**30S ribosomal protein S5 (rpsE) in Rhizobium favelukesii**

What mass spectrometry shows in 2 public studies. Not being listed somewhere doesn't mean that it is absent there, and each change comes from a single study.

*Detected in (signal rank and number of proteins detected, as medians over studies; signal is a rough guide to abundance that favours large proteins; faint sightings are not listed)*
cultured cells [rank 79 of 3300 (1 study)]

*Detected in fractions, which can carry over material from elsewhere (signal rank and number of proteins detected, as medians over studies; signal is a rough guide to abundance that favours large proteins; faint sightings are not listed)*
cultured cells, membranes [rank 17 of 2800 (1 study)]
cultured cells, cytosol [rank 78 of 1800 (1 study)]